Inhibitor of growth protein 2 (Ing2) in Mus musculus

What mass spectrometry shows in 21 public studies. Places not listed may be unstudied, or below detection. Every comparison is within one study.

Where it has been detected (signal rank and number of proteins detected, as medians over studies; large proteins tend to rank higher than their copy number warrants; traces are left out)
* CLU177 cells: rank 1900 of 4100 (1 study)
* hematopoietic progenitor cells: rank 3900 of 6600 (1 study)
* ML-1 cells: rank 4400 of 7000 (1 study)
* CGR8 cells: rank 4100 of 6000 (1 study)
* CD8+ T cells: rank 4800 of 7900 (1 study)
* embryonic stem cells: rank 4400 of 6800 (5 studies, 1600 to 4900)
* colon epithelium (Mus musculus with Citrobacter rodentium): rank 4300 of 6300 (1 study)
* MH22a cells: rank 4400 of 6300 (1 study)
* B cells: rank 4900 of 7500 (1 study)
* blood progenitor cells: rank 5800 of 8300 (1 study)
* hepatoma cells: rank 6000 of 8600 (1 study)

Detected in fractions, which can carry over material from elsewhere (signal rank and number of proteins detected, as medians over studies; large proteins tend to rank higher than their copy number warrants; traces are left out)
* embryonic stem cells, nucleus: rank 1800 of 6700 (1 study)
* embryonic stem cells, chromatin: rank 2100 of 7900 (1 study)

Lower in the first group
* CD3/CD28 activation for 48 h vs non-stimulated, empty vector [primary CD4+ T cells from mice transduced with an empty vector]: 1.7x (n=4)
* hepatocyte Tsc1 knockout with RagA GTP vs wild type [livers of adult female mice after 24 h fasting]: 1.4x (n=4)
* 4 weeks vs 1 week of age [spleen of C57BL/6J mice]: 1.8x (n=10)

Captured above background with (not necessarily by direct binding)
* HDAC1-FLAG pull-down vs control pull-down [anti-FLAG pull-downs from mouse embryonic fibroblasts]: quantified only in HDAC1-FLAG (n=4)
* TET1 pull-down from wild-type cells vs Tet1 knockout cells [anti-TET1 ChIP-MS pull-downs from mouse embryonic stem cells grown in serum plus LIF]: quantified only in wild type (n=3)